Title: Cavia porcellus HSP90AA1 HATPase_c domain-containing protein

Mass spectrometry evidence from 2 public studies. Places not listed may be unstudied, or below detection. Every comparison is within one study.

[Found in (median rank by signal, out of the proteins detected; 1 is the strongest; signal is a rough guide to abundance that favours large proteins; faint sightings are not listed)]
• retina: rank 10 of 6600 (1 study)
• choroid: rank 70 of 6700 (1 study)
• sclera: rank 86 of 6100 (1 study)
• cochlea: rank 280 of 1300 (1 study)